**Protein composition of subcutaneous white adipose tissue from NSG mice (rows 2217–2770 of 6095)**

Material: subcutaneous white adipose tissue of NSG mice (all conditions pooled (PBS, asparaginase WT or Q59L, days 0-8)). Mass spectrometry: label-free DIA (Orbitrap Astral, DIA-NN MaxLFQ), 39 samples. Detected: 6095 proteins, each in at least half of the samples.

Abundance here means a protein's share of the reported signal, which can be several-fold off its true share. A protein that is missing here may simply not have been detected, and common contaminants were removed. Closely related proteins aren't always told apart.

| gene name | abundance (ppm) | detected in |
| --- | --- | --- |
| Timm21 | 50 | 39/39 |
| Mars1 | 50 | 38/39 |
| Hmga1 | 50 | 39/39 |
| Susd2 | 50 | 39/39 |
| Pdlim3 | 50 | 39/39 |
| Igfals | 50 | 39/39 |
| Rbm25 | 50 | 39/39 |
| Loxl1 | 50 | 39/39 |
| Zbtb8os | 50 | 39/39 |
| Pspc1 | 50 | 39/39 |
| Rbm8a | 50 | 39/39 |
| C1qc | 50 | 39/39 |
| Smc1a | 50 | 39/39 |
| Rab13 | 50 | 39/39 |
| Rock2 | 50 | 39/39 |
| Itm2b | 50 | 39/39 |
| Abat | 49 | 39/39 |
| Bche | 49 | 39/39 |
| Anxa8 | 49 | 39/39 |
| Synm | 49 | 39/39 |
| Top1 | 49 | 39/39 |
| Tbrg4 | 49 | 37/39 |
| Cyp4v2 | 49 | 38/39 |
| Eif2a | 49 | 39/39 |
| Oxsm | 49 | 39/39 |
| Mtmr1 | 49 | 36/39 |
| Arpin | 49 | 39/39 |
| Srrt | 49 | 39/39 |
| Polr1d | 49 | 30/39 |
| Lyn | 49 | 39/39 |
| Hivep2 | 49 | 25/39 |
| Stam2 | 49 | 39/39 |
| Usp15 | 49 | 39/39 |
| Cdc45 | 49 | 39/39 |
| Clpb | 49 | 39/39 |
| Nrp1 | 49 | 39/39 |
| Tmem33 | 49 | 39/39 |
| P2rx4 | 49 | 38/39 |
| Cops8 | 49 | 39/39 |
| Snx27 | 49 | 39/39 |
| Rab34 | 49 | 38/39 |
| Ldhd | 49 | 39/39 |
| Nme3 | 49 | 39/39 |
| Rcc1 | 49 | 39/39 |
| Trnt1 | 49 | 39/39 |
| Rwdd1 | 49 | 39/39 |
| Eppk1 | 49 | 39/39 |
| Rnf213 | 49 | 39/39 |
| Rabep2 | 49 | 39/39 |
| Cdc42ep4 | 49 | 39/39 |
| Synpo2 | 48 | 39/39 |
| Gcc2 | 48 | 39/39 |
| Cd44 | 48 | 39/39 |
| Prrc2a | 48 | 39/39 |
| Ndrg1 | 48 | 39/39 |
| Chordc1 | 48 | 39/39 |
| Irgm1 | 48 | 39/39 |
| Rock1 | 48 | 39/39 |
| Golga2 | 48 | 39/39 |
| Ablim3 | 48 | 39/39 |
| Tenm4 | 48 | 39/39 |
| Hmgn5 | 48 | 39/39 |
| Q9D7E4 | 48 | 39/39 |
| Commd5 | 48 | 39/39 |
| Memo1 | 48 | 39/39 |
| Gss | 48 | 39/39 |
| Igf2r | 48 | 39/39 |
| Hnrnph3 | 48 | 39/39 |
| Bccip | 48 | 39/39 |
| Cobll1 | 48 | 39/39 |
| Rbm12 | 48 | 39/39 |
| Cers2 | 48 | 36/39 |
| Myadm | 48 | 39/39 |
| Dpy19l1 | 48 | 36/39 |
| Lbr | 48 | 39/39 |
| Itgb2 | 48 | 39/39 |
| Srp68 | 48 | 39/39 |
| Hdhd5 | 48 | 39/39 |
| Ppcs | 48 | 39/39 |
| Slc2a1 | 47 | 39/39 |
| Ufl1 | 47 | 39/39 |
| Scrn3 | 47 | 39/39 |
| Uchl5 | 47 | 39/39 |
| Cox7a2l | 47 | 39/39 |
| Ckmt1 | 47 | 37/39 |
| Nt5c3a | 47 | 39/39 |
| Dtd2 | 47 | 39/39 |
| Nudt21 | 47 | 39/39 |
| Cd38 | 47 | 39/39 |
| Casp6 | 47 | 39/39 |
| Cadm4 | 47 | 37/39 |
| Fam98b | 47 | 39/39 |
| Tsc22d1 | 47 | 39/39 |
| Ppfibp1 | 47 | 39/39 |
| Mrpl39 | 47 | 39/39 |
| Ranbp2 | 47 | 39/39 |
| Cyp20a1 | 47 | 39/39 |
| Commd3 | 47 | 39/39 |
| Gfm1 | 47 | 39/39 |
| Mri1 | 47 | 39/39 |
| Kng2 | 47 | 39/39 |
| Wdr77 | 46 | 39/39 |
| Ist1 | 46 | 39/39 |
| Tha1 | 46 | 39/39 |
| Pdcd10 | 46 | 39/39 |
| Akap1 | 46 | 39/39 |
| Pycr3 | 46 | 39/39 |
| Cryzl2 | 46 | 39/39 |
| Emilin2 | 46 | 39/39 |
| Nherf1 | 46 | 39/39 |
| S100a16 | 46 | 39/39 |
| Pcbd2 | 46 | 38/39 |
| Txn2 | 46 | 38/39 |
| Mical1 | 46 | 39/39 |
| Stam | 46 | 39/39 |
| Mrps24 | 46 | 37/39 |
| Rbm39 | 46 | 39/39 |
| P3h1 | 46 | 39/39 |
| Scamp3 | 46 | 39/39 |
| Timm10 | 46 | 39/39 |
| Acss1 | 46 | 39/39 |
| Tmx1 | 46 | 39/39 |
| Mrrf | 46 | 39/39 |
| Ppme1 | 46 | 39/39 |
| Clmn | 46 | 38/39 |
| Purb | 46 | 39/39 |
| Sec24b | 46 | 39/39 |
| Septin10 | 46 | 39/39 |
| Rgs3 | 46 | 28/39 |
| Adissp | 46 | 39/39 |
| Spcs2 | 46 | 39/39 |
| Fggy | 46 | 39/39 |
| Ubxn7 | 46 | 39/39 |
| Gtpbp1 | 46 | 39/39 |
| Hspa4l | 46 | 39/39 |
| Osbp | 45 | 39/39 |
| Trip6 | 45 | 39/39 |
| AI182371 | 45 | 39/39 |
| Fat1 | 45 | 39/39 |
| Dnase2 | 45 | 39/39 |
| Cab39l | 45 | 38/39 |
| Tex264 | 45 | 39/39 |
| Mbl2 | 45 | 39/39 |
| Mrpl40 | 45 | 39/39 |
| Ctnnb1 | 45 | 39/39 |
| Bdh2 | 45 | 38/39 |
| Ccs | 45 | 39/39 |
| Fnbp1 | 45 | 39/39 |
| Tcaf2 | 45 | 39/39 |
| Rbfox1 | 45 | 38/39 |
| Pik3cb | 45 | 39/39 |
| Klc1 | 45 | 39/39 |
| Fgl2 | 45 | 39/39 |
| Wdr45b | 45 | 39/39 |
| Pi16 | 45 | 39/39 |
| Thtpa | 45 | 39/39 |
| Ndufa2 | 44 | 37/39 |
| Daam1 | 44 | 39/39 |
| Mocs1 | 44 | 39/39 |
| Fdxr | 44 | 39/39 |
| Aplp2 | 44 | 38/39 |
| Negr1 | 44 | 39/39 |
| Rufy1 | 44 | 39/39 |
| Myom1 | 44 | 28/39 |
| Rpa2 | 44 | 39/39 |
| Aldh16a1 | 44 | 39/39 |
| Mmgt1 | 44 | 39/39 |
| Sec63 | 44 | 39/39 |
| Arhgap17 | 44 | 39/39 |
| Itga5 | 44 | 39/39 |
| Dis3l | 44 | 38/39 |
| Diaph1 | 44 | 39/39 |
| Tial1 | 44 | 39/39 |
| Mmrn2 | 44 | 39/39 |
| Rabgap1 | 44 | 38/39 |
| Magohb | 44 | 39/39 |
| Pak3 | 44 | 37/39 |
| C6 | 44 | 39/39 |
| Pcbd1 | 44 | 38/39 |
| Atp2a3 | 44 | 39/39 |
| Fer | 44 | 39/39 |
| Setd3 | 44 | 39/39 |
| Cpsf7 | 44 | 39/39 |
| Huwe1 | 44 | 39/39 |
| Glg1 | 44 | 39/39 |
| Rcsd1 | 44 | 35/39 |
| Pgm2l1 | 44 | 39/39 |
| Mta2 | 44 | 39/39 |
| Gbp7 | 44 | 39/39 |
| Ppp6r1 | 44 | 39/39 |
| Myg1 | 44 | 39/39 |
| Kpna4 | 44 | 39/39 |
| Map1b | 44 | 39/39 |
| Cpsf3 | 44 | 39/39 |
| Fbxo4 | 44 | 39/39 |
| Sart3 | 44 | 38/39 |
| Fcho2 | 44 | 39/39 |
| Gcn1 | 43 | 37/39 |
| Lcmt1 | 43 | 39/39 |
| Ybx3 | 43 | 38/39 |
| Atp6v1c1 | 43 | 38/39 |
| Prkag1 | 43 | 39/39 |
| Copg2 | 43 | 38/39 |
| Tkfc | 43 | 39/39 |
| Cul2 | 43 | 39/39 |
| Sumf2 | 43 | 39/39 |
| Mrps27 | 43 | 39/39 |
| Uba3 | 43 | 39/39 |
| Nop58 | 43 | 39/39 |
| Ces2e | 43 | 36/39 |
| Vwf | 43 | 39/39 |
| Ctps2 | 43 | 39/39 |
| Dhtkd1 | 43 | 39/39 |
| Casp1 | 43 | 39/39 |
| Sema4a | 43 | 36/39 |
| Rbm17 | 43 | 39/39 |
| Fndc1 | 43 | 39/39 |
| Myo6 | 43 | 39/39 |
| Ppp1r1a | 43 | 34/39 |
| Pnpt1 | 43 | 39/39 |
| Nup88 | 43 | 38/39 |
| Top2b | 43 | 39/39 |
| Antkmt | 43 | 38/39 |
| Rtn3 | 43 | 37/39 |
| Tcerg1 | 43 | 39/39 |
| Ptpn6 | 43 | 39/39 |
| Hdac6 | 43 | 39/39 |
| Bzw2 | 43 | 39/39 |
| Ppih | 43 | 39/39 |
| Shank3 | 43 | 39/39 |
| Sdhc | 43 | 39/39 |
| Casp8 | 43 | 39/39 |
| Ggct | 43 | 39/39 |
| Mrpl21 | 43 | 39/39 |
| Dkc1 | 43 | 39/39 |
| Syn1 | 43 | 38/39 |
| Epb41l3 | 43 | 39/39 |
| Dnttip1 | 43 | 28/39 |
| Golim4 | 43 | 38/39 |
| Eif4g3 | 43 | 39/39 |
| Hdgfl2 | 43 | 39/39 |
| Metap2 | 43 | 39/39 |
| Myorg | 43 | 26/39 |
| Sf3b6 | 43 | 39/39 |
| Drg1 | 43 | 39/39 |
| Myh10 | 43 | 39/39 |
| Taco1 | 43 | 39/39 |
| Mb | 42 | 39/39 |
| Slk | 42 | 39/39 |
| Safb | 42 | 39/39 |
| Naalad2 | 42 | 39/39 |
| Oxa1l | 42 | 31/39 |
| Ptbp3 | 42 | 39/39 |
| Sdcbp | 42 | 38/39 |
| Ifngr1 | 42 | 32/39 |
| Pdlim4 | 42 | 39/39 |
| Bag1 | 42 | 39/39 |
| Tecpr1 | 42 | 39/39 |
| Grk2 | 42 | 37/39 |
| Pigs | 42 | 39/39 |
| Ass1 | 42 | 39/39 |
| Mcu | 42 | 39/39 |
| Dip2c | 42 | 39/39 |
| Niban2 | 42 | 39/39 |
| Galc | 42 | 39/39 |
| Sec23ip | 42 | 39/39 |
| Slc12a2 | 42 | 39/39 |
| Gfpt2 | 42 | 39/39 |
| Itfg1 | 42 | 39/39 |
| Aebp1 | 42 | 39/39 |
| Usp7 | 42 | 39/39 |
| Stx4 | 42 | 39/39 |
| Tmx3 | 42 | 39/39 |
| Ahsp | 42 | 38/39 |
| Smarcd2 | 42 | 39/39 |
| Dnajc24 | 42 | 39/39 |
| Ccar2 | 42 | 39/39 |
| S100a9 | 42 | 38/39 |
| Stx12 | 42 | 39/39 |
| Fuca1 | 42 | 39/39 |
| Mms19 | 42 | 38/39 |
| Itgb4 | 42 | 39/39 |
| Nhlrc3 | 42 | 36/39 |
| Mrps22 | 42 | 39/39 |
| Nr3c1 | 42 | 39/39 |
| Stxbp6 | 42 | 36/39 |
| Pabpc4 | 42 | 39/39 |
| Amy1 | 42 | 39/39 |
| Mvk | 42 | 39/39 |
| Mrpl50 | 41 | 38/39 |
| Cstf2 | 41 | 39/39 |
| Dctn4 | 41 | 39/39 |
| Dnajc11 | 41 | 39/39 |
| Inpp5a | 41 | 38/39 |
| Pih1d1 | 41 | 39/39 |
| Prpsap1 | 41 | 39/39 |
| Xrcc6 | 41 | 37/39 |
| Vwa1 | 41 | 39/39 |
| Ifi35 | 41 | 39/39 |
| Wbp2 | 41 | 39/39 |
| Dnajb1 | 41 | 39/39 |
| B3galt2 | 41 | 37/39 |
| Bub1b | 41 | 36/39 |
| Synj2bp | 41 | 37/39 |
| Bnip3l | 41 | 39/39 |
| Mmaa | 41 | 39/39 |
| Vps45 | 41 | 39/39 |
| Ufc1 | 41 | 37/39 |
| Fcer1g | 41 | 39/39 |
| Arsb | 41 | 39/39 |
| Atp6ap1 | 41 | 39/39 |
| Alcam | 41 | 39/39 |
| Rab22a | 41 | 38/39 |
| Stx6 | 41 | 38/39 |
| Sec24c | 41 | 39/39 |
| Ddx46 | 41 | 39/39 |
| Tmem135 | 41 | 38/39 |
| Lmf1 | 41 | 39/39 |
| Cyth1 | 41 | 37/39 |
| Cacna2d1 | 41 | 39/39 |
| Gmppa | 41 | 39/39 |
| Fads3 | 41 | 37/39 |
| Stat3 | 41 | 39/39 |
| Mrps28 | 41 | 39/39 |
| F3 | 41 | 39/39 |
| Frmd8 | 41 | 39/39 |
| Dnajc13 | 41 | 39/39 |
| Bet1l | 41 | 38/39 |
| Ddx21 | 41 | 39/39 |
| P4ha1 | 41 | 39/39 |
| Cd48 | 41 | 34/39 |
| Cmklr1 | 41 | 38/39 |
| Slmap | 41 | 39/39 |
| Rela | 41 | 39/39 |
| Ccdc6 | 41 | 39/39 |
| Sf3a2 | 41 | 39/39 |
| Selenom | 41 | 39/39 |
| Arhgef7 | 41 | 39/39 |
| Rps27l | 41 | 38/39 |
| Rcc2 | 41 | 39/39 |
| Ankfy1 | 40 | 39/39 |
| Bcs1l | 40 | 39/39 |
| Eif2b3 | 40 | 39/39 |
| Yipf4 | 40 | 36/39 |
| Elac2 | 40 | 39/39 |
| Ptrh2 | 40 | 39/39 |
| Fbln1 | 40 | 39/39 |
| Srrm2 | 40 | 39/39 |
| Dynll2 | 40 | 39/39 |
| Ctps1 | 40 | 39/39 |
| Xpo4 | 40 | 38/39 |
| Arfgap2 | 40 | 39/39 |
| Btd | 40 | 39/39 |
| Pnkp | 40 | 39/39 |
| Snx7 | 40 | 39/39 |
| Rab3a | 40 | 35/39 |
| Adss1 | 40 | 39/39 |
| Aqp7 | 40 | 39/39 |
| Lss | 40 | 38/39 |
| Rabepk | 40 | 34/39 |
| Spart | 40 | 39/39 |
| Dtx3l | 40 | 36/39 |
| Flii | 40 | 39/39 |
| Rgs7 | 40 | 38/39 |
| Tppp | 40 | 39/39 |
| Xrn2 | 40 | 39/39 |
| Decr2 | 40 | 39/39 |
| Ap1s1 | 40 | 32/39 |
| Kif1c | 40 | 39/39 |
| Coq6 | 40 | 39/39 |
| Rdh11 | 40 | 37/39 |
| Cd200 | 40 | 39/39 |
| Inpp1 | 40 | 39/39 |
| Mark2 | 40 | 39/39 |
| Trappc12 | 40 | 39/39 |
| Nckap1 | 40 | 39/39 |
| Cd163 | 40 | 39/39 |
| Olfml1 | 40 | 39/39 |
| Csf1r | 40 | 39/39 |
| Hint3 | 40 | 39/39 |
| Prkra | 40 | 39/39 |
| Gnao1 | 40 | 39/39 |
| Letmd1 | 40 | 39/39 |
| Fkbp15 | 40 | 39/39 |
| Heg1 | 40 | 39/39 |
| Smu1 | 40 | 39/39 |
| Ndufaf6 | 40 | 33/39 |
| Dohh | 40 | 39/39 |
| Srp72 | 40 | 39/39 |
| Nsun2 | 40 | 39/39 |
| Mprip | 40 | 39/39 |
| Casq1 | 40 | 34/39 |
| Cnot1 | 39 | 37/39 |
| Cd248 | 39 | 38/39 |
| Csk | 39 | 39/39 |
| Hypk | 39 | 39/39 |
| Skic8 | 39 | 39/39 |
| Map2k1 | 39 | 39/39 |
| Cnn2 | 39 | 39/39 |
| Atp13a1 | 39 | 39/39 |
| Myo18a | 39 | 39/39 |
| Impdh1 | 39 | 39/39 |
| Dst | 39 | 39/39 |
| Lxn | 39 | 39/39 |
| Psph | 39 | 38/39 |
| Pik3r1 | 39 | 39/39 |
| Eln | 39 | 39/39 |
| Rab3gap2 | 39 | 39/39 |
| Crocc | 39 | 36/39 |
| Mon2 | 39 | 38/39 |
| Bsdc1 | 39 | 39/39 |
| Ppp1r12b | 39 | 39/39 |
| Ccdc91 | 39 | 39/39 |
| Pde3b | 39 | 38/39 |
| Fkbp10 | 39 | 39/39 |
| C2 | 39 | 39/39 |
| Sdf2l1 | 39 | 39/39 |
| Ptk2 | 39 | 39/39 |
| Ikbkg | 39 | 39/39 |
| Rabep1 | 39 | 39/39 |
| Hnrnpul1 | 39 | 39/39 |
| Mlkl | 39 | 36/39 |
| Snrnp40 | 39 | 39/39 |
| Zfyve19 | 39 | 34/39 |
| Adgre5 | 39 | 39/39 |
| Serpina7 | 39 | 39/39 |
| Nqo1 | 39 | 39/39 |
| Hdac2 | 39 | 39/39 |
| Scn7a | 39 | 39/39 |
| Irf2bp2 | 39 | 39/39 |
| Vps28 | 39 | 39/39 |
| Fv4 | 39 | 37/39 |
| Fbln2 | 39 | 39/39 |
| Hexa | 39 | 38/39 |
| Slc25a42 | 39 | 38/39 |
| Nt5e | 39 | 39/39 |
| Flt4 | 39 | 32/39 |
| Atp1b1 | 39 | 39/39 |
| Mtch1 | 39 | 39/39 |
| Wdtc1 | 38 | 27/39 |
| Tmcc3 | 38 | 36/39 |
| Agk | 38 | 39/39 |
| Dock9 | 38 | 39/39 |
| H3-5/H3c1/H3c2/… | 38 | 33/39 |
| Vbp1 | 38 | 39/39 |
| Nes | 38 | 39/39 |
| Abhd10 | 38 | 38/39 |
| Tjp2 | 38 | 39/39 |
| Xpo1 | 38 | 39/39 |
| Cd5l | 38 | 36/39 |
| Dennd10 | 38 | 39/39 |
| Ehbp1l1 | 38 | 39/39 |
| Vamp2 | 38 | 36/39 |
| Chd4 | 38 | 39/39 |
| Gulp1 | 38 | 39/39 |
| Gamt | 38 | 39/39 |
| Guk1 | 38 | 39/39 |
| Lancl2 | 38 | 39/39 |
| Rdh14 | 38 | 39/39 |
| Stat5a | 38 | 35/39 |
| Pcmtd1 | 38 | 37/39 |
| Col12a1 | 38 | 37/39 |
| Lrrc25 | 38 | 39/39 |
| Naip1 | 38 | 39/39 |
| Deptor | 38 | 39/39 |
| Babam1 | 38 | 39/39 |
| Epn1 | 38 | 39/39 |
| Man2b2 | 38 | 39/39 |
| Cd1d1 | 38 | 39/39 |
| Spryd4 | 38 | 39/39 |
| Ppp2r5d | 38 | 39/39 |
| Plcg1 | 38 | 39/39 |
| Stk24 | 38 | 39/39 |
| Ddx42 | 38 | 39/39 |
| Pbxip1 | 38 | 39/39 |
| Ssrp1 | 38 | 39/39 |
| Nudcd1 | 38 | 39/39 |
| Cpne2 | 38 | 39/39 |
| Kdm1a | 38 | 37/39 |
| Lrrfip1 | 38 | 39/39 |
| Cyp2f2 | 38 | 39/39 |
| Pex14 | 38 | 39/39 |
| Lsm12 | 38 | 39/39 |
| Pdk2 | 38 | 39/39 |
| Rnase4 | 38 | 34/39 |
| Pml | 38 | 38/39 |
| Ezr | 38 | 39/39 |
| Supt5h | 38 | 39/39 |
| Trappc5 | 38 | 38/39 |
| Arhgef2 | 38 | 39/39 |
| Cdc42ep1 | 38 | 39/39 |
| Rbpms2 | 38 | 37/39 |
| Rp2 | 38 | 39/39 |
| Nop56 | 37 | 39/39 |
| Ate1 | 37 | 39/39 |
| Ptgfrn | 37 | 39/39 |
| Rbm10 | 37 | 39/39 |
| Mrps23 | 37 | 39/39 |
| Ripk1 | 37 | 39/39 |
| Sh3bgrl2 | 37 | 39/39 |
| Wdfy1 | 37 | 39/39 |
| Icam2 | 37 | 39/39 |
| Stxbp2 | 37 | 39/39 |
| Iigp1 | 37 | 39/39 |
| Gfpt1 | 37 | 38/39 |
| Pitpnc1 | 37 | 33/39 |
| Pdia5 | 37 | 39/39 |
| Renbp | 37 | 38/39 |
| Adcy5 | 37 | 39/39 |
| Ptpn1 | 37 | 39/39 |
| Mrpl15 | 37 | 39/39 |
| Ythdf3 | 37 | 39/39 |
| Kyat1 | 37 | 39/39 |
| Necap1 | 37 | 38/39 |
| Smg1 | 37 | 32/39 |
| Faf1 | 37 | 39/39 |
| Pip4k2c | 37 | 39/39 |
| Phpt1 | 37 | 39/39 |
| Sardh | 37 | 39/39 |
| Trappc8 | 37 | 39/39 |
| Pdxdc1 | 37 | 38/39 |
| Arxes1/Arxes2 | 37 | 38/39 |
| Rbms2 | 37 | 39/39 |
| Enpp5 | 37 | 39/39 |
| Pdp1 | 37 | 39/39 |
| Cnot3 | 37 | 39/39 |
| Crot | 37 | 39/39 |
| Prpsap2 | 37 | 39/39 |
| Islr | 37 | 39/39 |
| Gnpnat1 | 37 | 39/39 |
| Heatr6 | 37 | 30/39 |
| Phkb | 37 | 39/39 |
| Smarca5 | 37 | 39/39 |
| Commd9 | 37 | 39/39 |
| Pacs2 | 37 | 39/39 |
| Glmp | 37 | 37/39 |
| Mpc2 | 37 | 39/39 |
| Ppp1r18 | 37 | 39/39 |
| Ptprg | 37 | 39/39 |
| Sin3a | 37 | 35/39 |
| Mmp2 | 37 | 39/39 |
| Gas7 | 37 | 39/39 |
| Csnk1a1 | 36 | 39/39 |
| Psme4 | 36 | 39/39 |
| Ogfr | 36 | 39/39 |
| Bloc1s4 | 36 | 38/39 |
| Tbl1x | 36 | 39/39 |
| Nup62 | 36 | 39/39 |
| Tbc1d13 | 36 | 38/39 |
| Abcf3 | 36 | 39/39 |
| Rpl18a | 36 | 37/39 |
| Stx18 | 36 | 36/39 |
| Syn2 | 36 | 34/39 |
| Trip11 | 36 | 39/39 |